hmdII H(2)-forming methylenetetrahydromethanopterin dehydrogenase related protein in Methanococcus maripaludis [Q6LWJ3]

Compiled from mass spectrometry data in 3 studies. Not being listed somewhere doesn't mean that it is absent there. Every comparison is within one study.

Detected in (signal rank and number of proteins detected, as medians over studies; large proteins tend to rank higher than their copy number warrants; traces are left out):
cultured cells — no. 260 of 730 (3 studies, 220 to 260)
cultured cells (Methanococcus maripaludis with Desulfovibrio vulgaris) — no. 940 of 3000 (1 study)

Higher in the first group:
syntrophic coculture of Methanococcus maripaludis and Desulfovibrio vulgaris; HR2 coculture sample 300 vs ancestral coculture: 1.7x (n=5)
syntrophic coculture of Methanococcus maripaludis and Desulfovibrio vulgaris; HR2 coculture sample 1000 vs ancestral coculture: 1.9x (n=5)